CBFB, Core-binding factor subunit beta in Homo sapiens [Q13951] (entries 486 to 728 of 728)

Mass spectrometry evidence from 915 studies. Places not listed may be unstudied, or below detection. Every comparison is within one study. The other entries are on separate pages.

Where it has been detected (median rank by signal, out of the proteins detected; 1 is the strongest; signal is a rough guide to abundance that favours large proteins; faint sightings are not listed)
• colorectal tumor; #3700 of 8000 (2 studies, 3400 to 4000)
• pancreatic stroma; #3000 of 5300 (1 study)
• A1847 cells; #2800 of 4400 (1 study)
• transplanted colon organoids; #3400 of 6700 (1 study)
• urothelial cells (Homo sapiens with BK polyomavirus); #3600 of 7500 (1 study)
• dermal lymphatic endothelial cells; #2800 of 4600 (1 study)
• colon; #2900 of 4800 (3 studies, 2100 to 3200)
• HCCLM3 cells; #3200 of 5800 (1 study)
• HepAD38 cells; #2800 of 4400 (1 study)
• BeWo b30 cells; #2700 of 4000 (1 study)
• AsPC-1 cells; #2600 of 4000 (1 study)
• induced pluripotent stem cells; #3700 of 7800 (11 studies, middle half 2900 to 4400)
• metastatic pancreatic ductal adenocarcinoma tumor; #3500 of 7000 (1 study)
• NCI-H1568 cells; #3600 of 7200 (1 study)
• breast; #3400 of 6600 (2 studies, 3200 to 3700)
• dental pulp stem cells; #2800 of 4400 (1 study)
• cancer cell lines; #3500 of 6900 (2 studies, 3300 to 3800)
• CA1 region of hippocampus; #3100 of 5300 (1 study)
• low-grade serous ovarian carcinoma cell lines; #3100 of 5500 (1 study)
• mammary epithelial and breast cancer cell lines; #2800 of 4300 (1 study)
• urothelial cells; #3700 of 7500 (1 study)
• T47D cells; #3200 of 5700 (4 studies, 2300 to 3800)
• 2-cell embryo; #3300 of 6100 (1 study)
• stem cell-derived cerebral organoids; #3200 of 5600 (1 study)
• coronary artery smooth muscle cells; #2700 of 3800 (1 study)
• A549-ACE2 cells; #3300 of 5700 (3 studies, 2400 to 3300)
• HCC1937 cells; #2800 of 4100 (1 study)
• SK-N-SH cells (Homo sapiens with Severe acute respiratory syndrome coronavirus 2); #3000 of 4600 (1 study)
• interventricular septum; #3200 of 5400 (1 study)
• LM2 cells; #3800 of 7400 (1 study)
• A549 cells (Homo sapiens with Influenza B virus); #3200 of 5300 (1 study)
• iPSC-derived neural cells; #4000 of 8300 (1 study)
• AC16 cells (Homo sapiens with Severe acute respiratory syndrome coronavirus 2); #2900 of 4400 (1 study)
• THP-1 macrophages (Homo sapiens with Vaccinia virus); #3800 of 7200 (1 study)
• iPSC-derived endothelial cells; #3600 of 6700 (1 study)
• colon goblet cells; #3700 of 6800 (1 study)
• CaOV3 cells; #3200 of 5000 (1 study)
• TIG-3 cells; #3600 of 6700 (1 study)
• granulosa cells; #3000 of 4600 (2 studies, 2200 to 3800)
• OVSAHO cells; #3200 of 5000 (1 study)
• TT cells; #4100 of 8100 (1 study)
• mesangial cells; #3700 of 6800 (1 study)
• N/TERT-1 keratinocytes; #3800 of 6900 (1 study)
• cervical squamous cell carcinoma cells; #3600 of 6300 (1 study)
• liver spheroids; #3500 of 5900 (1 study)
• NCI-H929 cells; #4200 of 8500 (1 study)
• Huh7 xenograft tumor (Homo sapiens with Mus musculus); #3100 of 4400 (1 study)
• A549 cells (Homo sapiens with Human adenovirus C serotype 5); #3500 of 5600 (1 study)
• HaCaT cells (Homo sapiens with Human alphaherpesvirus 1); #3500 of 5800 (1 study)
• enteroids; #3700 of 6300 (1 study)
• lentoid bodies; #4300 of 8700 (1 study)
• pancreas; #3700 of 6200 (3 studies, 2200 to 3800)
• organotypic epidermis; #3800 of 6700 (1 study)
• exocrine pancreas parenchyma; #3600 of 5900 (1 study)
• NIH:OVCAR-3 cells; #3300 of 4900 (1 study)
• VCaP cells; #4000 of 7100 (1 study)
• myocardium; #3700 of 6000 (1 study)
• GP2d cells; #3800 of 6200 (1 study)
• SaOS-2 cells; #3500 of 5400 (2 studies, 2600 to 4500)
• H4 cells; #3400 of 5100 (1 study)
• right atrium; #3500 of 5200 (1 study)
• IGROV1 cells; #3500 of 5200 (1 study)
• EGI-1 cells; #3700 of 5800 (1 study)
• astrocytes (Homo sapiens with Human immunodeficiency virus 1 with Severe acute respiratory syndrome coronavirus 2); #3700 of 5600 (1 study)
• brain; #3700 of 5500 (2 studies, 3200 to 4200)
• A549-ACE2 cells (Homo sapiens with Severe acute respiratory syndrome-related coronavirus); #3800 of 5700 (1 study)
• synovial membrane; #4200 of 7000 (1 study)
• A549 cells (Homo sapiens with Simian adenovirus Y25 with Severe acute respiratory syndrome coronavirus 2); #4000 of 6400 (1 study)
• pancreatic neuroendocrine neoplasm; #4200 of 7000 (1 study)
• astrocytes (Homo sapiens with Severe acute respiratory syndrome coronavirus 2); #3800 of 5600 (1 study)
• RC-K8 cells; #4500 of 7800 (1 study)
• cholangiocytes; #4500 of 7500 (1 study)
• RCC4 cells; #4100 of 6300 (1 study)
• placenta barrier model; #4300 of 7000 (1 study)
• Huh7 cells (Homo sapiens with SARS coronavirus); #4400 of 6500 (1 study)
• valve interstitial cells; #4800 of 7600 (1 study)
• SW1990 cells; #4900 of 7000 (1 study)

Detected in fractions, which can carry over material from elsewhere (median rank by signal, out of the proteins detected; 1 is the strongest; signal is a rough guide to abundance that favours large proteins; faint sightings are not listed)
• IMR-90 cells, insoluble fraction; #430 of 7300 (1 study)
• apoptotic bodies, extracellular vesicles; #290 of 2200 (1 study)
• HL-60 cells, nucleus; #290 of 1900 (1 study)
• MOLM-14 cells, extracellular vesicles; #510 of 2800 (1 study)
• U2OS cells, chromatin; #630 of 3600 (2 studies, 590 to 680)
• SU-DHL-5 cells, chromatin; #740 of 3400 (1 study)
• BLaER1 cells, chromatin; #920 of 4800 (1 study)
• MDA-MB-231 cells, cytosol; #890 of 4200 (1 study)
• KBM-7 cells, chromatin; #830 of 3200 (1 study)
• KE-37 cells, centrosomes; #810 of 3000 (1 study)
• IMR-90 cells, soluble fraction; #1400 of 7100 (1 study)
• MDA-MB-231 cells, nucleus; #1200 of 4600 (1 study)
• foreskin fibroblasts, cytoplasm; #1500 of 5900 (1 study)
• engineered vascular tissue, ECM-enriched extract (guanidine); #1800 of 7800 (1 study)
• engineered vascular tissue, soluble extract; #2000 of 8100 (1 study)
• HEK293T cells, microsomes; #1800 of 6400 (1 study)

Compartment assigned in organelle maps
• cytosol (UniProt gives nucleus); U2OS cells, NCI-H2009 cells, SGBS adipocytes, SGBS preadipocytes, iNeurons, CFBE41o- cells, A549 cells

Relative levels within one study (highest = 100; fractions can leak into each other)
• haematopoietic and lymphoid cancer cell lines 100, skin cancer cell lines 44, large intestine cancer cell lines 40, urinary tract cancer cells 39, down to thyroid cancer cells 19
• HCC1954 cells 100, BT-549 cells 88, HCC70 cells 83, HCC1569 cells 75, down to SK-BR-3 cells 46
• SUM149PT cells 100, BT-20 cells 75, HCC38 cells 54, MDA-MB-157 cells 47, down to T47D cells 26
• foreskin fibroblasts 100, embryoid bodies 79, induced pluripotent stem cells 33
• RKO cells 100, HT-29 cells 64, induced pluripotent stem cells 24
• foreskin fibroblasts 100, embryoid bodies 67, embryonic stem cells 51
• ACHN cells 100, Caki-1 cells 97, ECRF24 cells 71, A-498 cells 35, down to Caki-2 cells 24
• BEL-1 cells cell surface 100, KOPN-8 cells cell surface 69, RS4;11 cells cell surface 57, REH cells cell surface 50, down to EBV B lymphoblastoid cells cell surface 49
• RS4;11 cells 100, NB4 cells 91, THP-1 cells 80, KG-1a cells 78, down to ME-1 cells 29
• SK-MEL-1 cells 100, SH-4 cells 70, SK-MEL-3 cells 70, RPMI-7951 cells 61, down to G-361 cells 38
• COG-LL-319h cells 100, TALL-104 cells 99, SUP-B15 cells 73, TMD5 cells 73, down to COG-LL-356h cells 36
• COR-L24 cells 100, KYSE-270 cells 40, SU.86.86 cells 34, TT cells 21
• Jurkat cells 100, SK-N-AS cells 63, CAL-33 cells 56, HEK293T cells 42
• stromal vascular fraction 100, white adipose tissue 28, adipocytes 18
• RPE1 cells 100, HCT116 cells 65, U2OS cells 56, HEK293T cells 54
• PH5CH hepatocytes 100, SNU-387 cells 79, HLF cells 66, SNU-182 cells 55, down to PLC/PRF/5 cells 25
• Jurkat cells 100, SK-MEL-147 cells 89, LPS141 cells 84, NCI-H1975 cells 77, down to MCF7 cells 28
• HPAC cells 100, PANC-1 cells 34, Panc 10.05 cells 28, MIA PaCa-2 cells 17, down to AsPC-1 cells 3
• PH5CM-LTb1 cells 100, PH5CH-LTm cells 90, PH5CH cells 76, SNU-387 cells 60, down to PLC/PRF/5 cells 19
• fractions of neural stem cells: cytosol 100, whole 85, nucleus 23
• fractions of HEK293T cells: whole 100, microsomes 56, REEP5-positive ER membrane vesicles 43

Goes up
• surgically resected breast tissue from patients with triple-negative breast cancer; triple-negative breast tumor vs matched adjacent non-tumor tissue: 2-fold (n=9)
• human BT-549 breast cancer cells vs human MCF-10A breast epithelial cells; BT-549 triple-negative breast cancer cells vs non-tumorigenic MCF-10A cells: 2.2-fold (n=9)
• human Calu-3 cells; SARS-CoV-2 infection (24 h) vs mock: 1.6-fold (n=3)
• embryoid bodies differentiated from human hi12 iPSCs vs human hi12 induced pluripotent stem cells; embryoid bodies vs iPSCs: 2.4-fold (n=3)
• human EW-7 Ewing sarcoma cells with doxycycline-inducible EWSR1-FLI1 shRNA; doxycycline-induced EWSR1-FLI1 knockdown vs untreated: 1.6-fold (n=3)
• microdissected parenchymal regions of pancreas from pancreatic ductal adenocarcinoma patients; neoplastic parenchyma vs histologically healthy acinar parenchyma: 2.8-fold (n=9)
• human HCT116 colorectal cancer cells; CSC-enriched spheroids in serum-free 3D culture vs adherent parental cells in serum-containing medium: 2.1-fold (n=3)
• hepatic progenitor cells (day 9 of differentiation) derived from human embryonic stem cells; HNF4A DNA-binding domain deletion vs wild type, at day 9: 1.5-fold (n=4)
• immature hepatocytes (day 16 of differentiation) derived from human embryonic stem cells; HNF4A DNA-binding domain deletion vs wild type, at day 16: 2.5-fold (n=4)
• human HMC3 microglial cells; Torin2 (24 h) vs DMSO: 1.6-fold (n=3)
• human iPSC-derived NGN2-induced glutamatergic neurons; differentiation time point 10 vs time point 1: 4.7-fold (n=2)
• H9 human embryonic stem cells differentiating into induced neurons by NGN2 induction; day 1 vs day 0 of neuronal differentiation: 1.8-fold (n=2)
• H9 human embryonic stem cells differentiating into induced neurons by NGN2 induction; day 2 vs day 0 of neuronal differentiation: 2.2-fold (n=2)
• H9 human embryonic stem cells differentiating into induced neurons by NGN2 induction; day 4 vs day 0 of neuronal differentiation: 2.3-fold (n=2)
• H9 human embryonic stem cells differentiating into induced neurons by NGN2 induction; day 6 vs day 0 of neuronal differentiation: 1.9-fold (n=2); this study has 3 more such comparisons
• human iPSC-derived cells carrying doxycycline-inducible NGN2, cultured feeder-free; day 7 of neuronal induction vs undifferentiated iPSCs: 3.3-fold (n=3)
• human iPSC-derived cells carrying doxycycline-inducible NGN2, cultured feeder-free; day 14 of neuronal induction vs undifferentiated iPSCs: 2.4-fold (n=3)
• human KOLF2.1J iPSCs differentiated into neurons in culture; day 3 of neuronal differentiation vs undifferentiated iPSCs: 1.9-fold (n=5)
• human KOLF2.1J iPSCs differentiated into neurons in culture; day 7 of neuronal differentiation vs undifferentiated iPSCs: 2.5-fold (n=5)
• human KOLF2.1J iPSCs differentiated into neurons in culture; day 10 of neuronal differentiation vs undifferentiated iPSCs: 4.4-fold (n=5)
• human KOLF2.1J iPSCs differentiated into neurons in culture; day 14 of neuronal differentiation vs undifferentiated iPSCs: 4.7-fold (n=5); this study has 2 more such comparisons
• human NGN3-inducible iPSC-derived neurons (NGN3m line) differentiated in culture; day 1 vs day 0 of doxycycline-induced NGN3 differentiation: 2.7-fold (n=3)
• human NGN3-inducible iPSC-derived neurons (NGN3m line) differentiated in culture; day 3 vs day 0 of doxycycline-induced NGN3 differentiation: 3.9-fold (n=3)
• human NGN3-inducible iPSC-derived neurons (NGN3m line) differentiated in culture; day 5 vs day 0 of doxycycline-induced NGN3 differentiation: 3.5-fold (n=3)
• human Ff-I01 iPSCs differentiated into hepatocyte-like cells in 2D culture; day 4 of differentiation vs day 0 iPSCs: 1.5-fold (n=2)
• human KGN granulosa tumor cells; PUM2 siRNA vs non-targeting siRNA: 1.9-fold (n=3)
• RNA-crosslinked protein interphase (OOPS) from human KU812 cells; RUNX1 depletion vs control: 1.5-fold (n=3)
• human MCF-7 breast cancer cells; FGF2 (24 h) vs control: 1.8-fold (n=3)
• human MDA-MB-231 breast cancer cells vs human MCF-10A breast epithelial cells; MDA-MB-231 triple-negative breast cancer cells vs non-tumorigenic MCF-10A cells: 1.5-fold (n=9)
• WHO grade I meningioma tumour tissue from patients; formalin-fixed paraffin-embedded vs fresh frozen preservation: 1.6-fold (n=8)
• primary human myotubes differentiated in culture from skeletal muscle myoblasts in serum-free medium; IGF1 supplementation vs none, day 5 of differentiation: 2-fold (n=4)
• human POE Ewing sarcoma cells with doxycycline-inducible EWSR1-FLI1 shRNA; doxycycline-induced EWSR1-FLI1 knockdown vs untreated: 1.7-fold (n=3)
• human induced pluripotent stem cell-derived retinal pigment epithelium monolayers; 12 h after enzymatic dissociation vs undissociated monolayer: 1.4-fold (n=3)
• human induced pluripotent stem cell-derived retinal pigment epithelium monolayers; 48 h after enzymatic dissociation vs undissociated monolayer: 1.7-fold (n=3)
• human SKBR3 cells; 10-fold excess cysteine vs complete medium (24 h): 1.6-fold (n=3)
• formalin-fixed paraffin-embedded soft tissue sarcoma tumours from patients; leiomyosarcoma vs undifferentiated pleomorphic sarcoma: 1.8-fold (n=10)
• human pluripotent stem cells differentiating into cerebral organoids; 4 days vs 0 min of differentiation: 1.6-fold (n=4)
• human pluripotent stem cells differentiating into cerebral organoids; 8 days vs 0 min of differentiation: 1.9-fold (n=4)
• human SW620 colorectal adenocarcinoma cells vs human SW480 colorectal adenocarcinoma cells; SW620 vs SW480 cells: 1.6-fold (n=3)

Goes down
• human 1BR3-hTERT immortalized fibroblasts; 6 Gy irradiation (48 h) vs untreated, in PBRM1 knockout cells: 1.4-fold (n=2)
• primary B cells isolated from human peripheral blood and cultured; EBV infection (4 days) vs uninfected: 1.3-fold (n=3)
• primary B cells isolated from human peripheral blood and cultured; EBV infection (7 days) vs uninfected: 1.4-fold (n=3)
• primary B cells isolated from human peripheral blood and cultured; EBV infection (14 days) vs uninfected: 1.6-fold (n=3)
• primary B cells isolated from human peripheral blood and cultured; EBV infection (28 days) vs uninfected: 1.7-fold (n=3)
• cultured human cells; STM METTL3 inhibitor vs DMSO: 1.3-fold (n=4)
• human Daoy medulloblastoma cells; LIN28B siRNA vs non-targeting control siRNA: 2.1-fold (n=3)
• normal human dermal fibroblasts cultured in vitro; conversion into adipocyte-like cells vs non-converted fibroblasts: 1.9-fold (n=6)
• human neural stem cells differentiated in culture for 14 days vs human neural stem cells in culture; 14 days of differentiation (PBS) vs undifferentiated: 1.8-fold (n=3)
• human neocortex-derived neuroepithelial stem cell cultures; 30 days of differentiation vs undifferentiated stem cells: 2.3-fold (n=3)
• human neocortex-derived neuroepithelial stem cell cultures; 60 days of differentiation vs undifferentiated stem cells: 2.9-fold (n=3)
• human neocortex-derived neuroepithelial stem cell cultures; 90 days of differentiation vs undifferentiated stem cells: 2.5-fold (n=3)
• human neocortex-derived neuroepithelial stem cell cultures; 120 days of differentiation vs undifferentiated stem cells: 2.3-fold (n=2)
• adipocytes differentiated in culture from stromal vascular fraction cells of human subcutaneous adipose tissue; rosiglitazone vs solvent control: 2.2-fold (n=7)
• human EW-3 Ewing sarcoma cells with doxycycline-inducible EWSR1-ERG shRNA; doxycycline-induced EWSR1-ERG knockdown vs untreated: 1.7-fold (n=3)
• human GSC456 glioblastoma stem cells; YRDC knockdown vs control knockdown, both in high threonine medium: 1.5-fold (n=4)
• human HEK293T cells; cPDS vs untreated: 1.6-fold (n=5)
• human hematopoietic stem cells cultured ex vivo; day 11 vs day 7 of culture: quantified only in Day 7 (n=4)
• human HT-1080 fibrosarcoma cells; miR-940 overexpression vs control pre-miR transfection: 1.8-fold (n=4)
• human HT29 colorectal cancer cells; PHD2 and GSTP1 double knockout vs control: 1.6-fold (n=3)
• human hTERT RPE-1 retinal pigment epithelial cells; ionizing radiation-induced senescence vs proliferating cells: 1.9-fold (n=4)
• human IMR-32 neuroblastoma cells stably transduced with shRNA lentivirus; PHLDA1 silencing vs control shRNA: 1.6-fold (n=5)
• human induced pluripotent stem cells 201B7 vs human dermal fibroblasts HDF1388 in culture; iPSC 201B7 vs parental dermal fibroblasts: 1.9-fold (n=3)
• human iPSC-derived cardiomyocytes; day 60 vs day 5 of maturation, wild type: 15-fold (n=3)
• human iPSC-derived cardiomyocytes; day 60 vs day 5 of maturation, cTnC D65A mutant: 3.9-fold (n=3)
• human Ff-I01 iPSCs differentiated into hepatocyte-like cells in 2D culture; day 11 of differentiation vs day 0 iPSCs: 1.3-fold (n=3)
• human Ff-I01 iPSCs differentiated into hepatocyte-like cells in 2D culture; day 13 of differentiation vs day 0 iPSCs: 1.7-fold (n=3)
• human Ff-I01 iPSCs differentiated into hepatocyte-like cells in 2D culture; day 17 of differentiation vs day 0 iPSCs: 2.6-fold (n=2)
• human Ff-I01 iPSCs differentiated into hepatocyte-like cells in 2D culture; day 21 of differentiation vs day 0 iPSCs: 2-fold (n=3)
• human jejunal enteroids derived from adult stem cells; basal-out suspension culture vs Matrigel culture, both in differentiation medium for 6 days: 2.6-fold (n=4)
• human jejunal enteroids derived from adult stem cells; apical-out suspension culture vs Matrigel culture, both in differentiation medium for 6 days: 7.3-fold (n=4)
• immortalized human KM155C25 skeletal muscle satellite cells; differentiation day 2 (48 h) vs proliferating myoblasts (day -1): 1.4-fold (n=3)
• immortalized human KM155C25 skeletal muscle satellite cells; differentiation day 3 (72 h) vs proliferating myoblasts (day -1): 1.6-fold (n=3)
• immortalized human KM155C25 skeletal muscle satellite cells; differentiation day 4 (96 h) vs proliferating myoblasts (day -1): 1.7-fold (n=3)
• human LM3 hepatocellular carcinoma cells; MALAT1 knockdown vs negative control: 1.7-fold (n=3)
• human MCF-7 breast cancer cells FACS-sorted from 3D spheroids; co-culture with neural progenitor cells vs spheroids alone: 1.4-fold (n=4)
• human MDA-MB-231 breast cancer cells; palbociclib (7 days) vs DMSO, in serum-containing medium: 1.9-fold (n=2)
• human MDA-MB-231 breast cancer cells; palbociclib (7 days) vs DMSO, serum-free medium for the last 24 h: 1.7-fold (n=3)
• primary human myotubes differentiated in culture from skeletal muscle myoblasts in serum-free medium; day 10 vs day 1 of differentiation, with IGF1: 2.3-fold (n=4)
• pancreatic cells differentiated in vitro from human embryonic stem cell line HUES8; day 59 duct-like organoids vs day 13 pancreatic progenitors: 1.4-fold (n=3)
• human ReNcell neural stem cells differentiated into neurons; day 3 vs day 0 of neuronal induction, 2D culture: 2.4-fold (n=2)
• human ReNcell neural stem cells differentiated into neurons; day 8 vs day 0 of neuronal induction, 2D culture: 3.3-fold (n=2)
• human ReNcell neural stem cells differentiated into neurons; day 18 vs day 0 of neuronal induction, 2D culture: 2.4-fold (n=2)
• human ReNcell neural stem cells differentiated into neurons; day 3 vs day 0 of neuronal induction, 3D culture: 1.6-fold (n=2); this study has 2 more such comparisons
• human SH-SY5Y neuroblastoma cells; retinoic acid in 10% FBS for 6 days vs undifferentiated: 2.2-fold (n=3)
• human SH-SY5Y neuroblastoma cells; differentiation for 10 days vs undifferentiated, wild type: 2-fold (n=3)
• patient-derived SU-DIPGXIII diffuse midline glioma cells; FB23-2 (8 µM, 24 h) vs DMSO: 1.8-fold (n=3)
• in vitro stimulated primary human T cells; chronic vs acute stimulation at day 6: 3-fold (n=3)
• in vitro stimulated primary human T cells; chronic vs acute stimulation at day 8: 4.1-fold (n=3)
• PMA-differentiated human THP-1 macrophages vs human THP-1 cells; PMA-differentiated M0 macrophages vs undifferentiated THP-1 monocytes: 2.3-fold (n=3)

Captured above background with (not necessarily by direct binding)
• glutathione-Sepharose pull-downs from human 293T cell lysate; GST-Spike tail (1237-1273) pull-down vs GST alone: quantified only in Full tail (n=3)
• RNA pull-downs from nuclear extract of human cultured cells; AMANZI G RNA pull-down vs sense control RNA pull-down: 2.1-fold (n=3)
• anti-RING1B pull-downs from human fibroblasts vs anti-IgG pull-downs from human fibroblasts; RING1B pull-down vs IgG control, cycling cells: quantified only in Cycling RING1B (n=3)
• anti-RING1B pull-downs from human fibroblasts vs anti-IgG pull-downs from human fibroblasts; RING1B pull-down vs IgG control, quiescent cells: quantified only in Quiescent RING1B (n=3)
• antibody-guided proximity-labeling pull-downs from human HEK293T cells; anti-SSBP1 antibody vs control IgG: quantified only in SSBP1 antibody (n=3)
• lysates of interferon-treated, differentiated HBV-replicating HepG2H1.3 cells, pulled down with streptavidin beads; double-stranded DNA oligomer 033 pull-down vs beads only: quantified only in dsDNA 033 (n=4)
• ChIP pull-downs of crosslinked chromatin from human Jurkat cells; MYB ChIP vs IgG ChIP, both DMSO-treated: 5.9-fold (n=4)
• ChIP pull-downs of crosslinked chromatin from human Jurkat cells; MYB ChIP vs IgG ChIP, both dTAG-treated: 4.8-fold (n=4)
• anti-EVI1 immunoprecipitates from nuclear lysates of human MUTZ3 cells vs IgG control immunoprecipitates from nuclear lysates of human MUTZ3 cells; EVI1 IP vs IgG IP, in 4x PLASS control cells: quantified only in EVI1 IP PLASS (n=3)
• anti-EVI1 immunoprecipitates from nuclear lysates of human MUTZ3 cells vs IgG control immunoprecipitates from nuclear lysates of human MUTZ3 cells; EVI1 IP vs IgG IP, in 4x PLDLS cells: quantified only in EVI1 IP PLDLS (n=3)
• neutravidin pull-downs of biotinylated proteins from human NB4 cells expressing BirA ligase; C/EBPα p42-BirA vs BirA alone: 30-fold (n=8)
• neutravidin pull-downs of biotinylated proteins from human NB4 cells expressing BirA ligase; C/EBPα p30-BirA vs BirA alone: 12-fold (n=4)
• anti-JUN immunoprecipitates from nuclear extracts of human SAOS-2 cells; JUN IP in DMSO-treated cells vs JUN IP in JUN-knockout cells: 6.7-fold (n=4)

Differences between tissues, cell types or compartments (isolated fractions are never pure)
• Homo sapiens; primary adipocytes vs stromal vascular fraction: 4.7-fold lower (n=7)
• Homo sapiens; cultured fibroblasts vs cultured keratinocytes: 2.4-fold higher (n=5)
• Homo sapiens; fibroblasts vs iPSCs: 3.1-fold higher (n=3)
• Homo sapiens; foreskin fibroblasts vs H9 embryonic stem cells: 1.6-fold higher (n=3)
• Homo sapiens; foreskin fibroblasts vs HS980 embryonic stem cells: 2-fold higher (n=3)
• Homo sapiens foreskin fibroblasts; nuclear vs cytoplasmic fraction, mock-infected: 4.6-fold lower (n=3)
• Homo sapiens; immortalized HCMEC/D3 cells vs primary HBMVEC: 1.9-fold higher (n=3)
• Homo sapiens HEK293F cells; nuclear fraction vs cytoplasmic fraction: 1.6-fold lower (n=4)
• human HEK293T cells expressing cleavable epitope-tagged REEP5; microsomes vs cell lysate: 1.8-fold lower (n=3)
• Homo sapiens; hepatic stellate cells vs hepatocytes: quantified only in Stellate cells (n=3)
• Homo sapiens; HepG2 cells vs PH5CH hepatocytes: 2.3-fold lower (n=3)
• Homo sapiens; HLE cells vs PH5CH hepatocytes: 2.5-fold lower (n=3)
• Homo sapiens; HT-29 cells vs iPSCs: 2.7-fold higher (n=3)
• Homo sapiens; hiPS cells vs HEK293 cells, both carrying inducible KRAB-dCas9: 2.2-fold lower (n=3)
• Homo sapiens iPSC-derived cortical neurons; neurites vs somata, wild-type ZNF804A: 2.1-fold higher (n=5)
• human neural stem cells; nucleus vs whole cell input: 2.8-fold lower (n=4)
• human neural stem cells; nucleus vs cytosol: 3.7-fold lower (n=4)
• Homo sapiens; hSYN1::dTomato+ neurons vs SOX2::EGFP+ progenitors at day 90: 1.4-fold lower (n=3)
• Homo sapiens; islets vs exocrine tissue, non-pregnant: 1.5-fold higher (n=6)
• Homo sapiens; RKO cells vs iPSCs: 4.1-fold higher (n=3)
• Homo sapiens; subacromial bursa vs supraspinatus tendon: 1.4-fold lower (n=7)
• human SW620 colorectal cancer cells; small extracellular vesicles vs cell lysate: 3.7-fold lower (n=3)
• human SW620 colorectal cancer cells; large extracellular vesicles vs cell lysate: 2.5-fold lower (n=3)
• human SW620 colorectal cancer cells; small membrane-bound remnants vs cell lysate: 2.4-fold lower (n=3)
• Homo sapiens; whole adipose tissue vs stromal vascular fraction: 3.5-fold lower (n=7)

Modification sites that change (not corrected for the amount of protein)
• K28 acetylation (Q13951): human HAP1 cells; HDAC3 knockout with catalytically inactive HDAC3 vs wild type: 1.3-fold lower (n=3)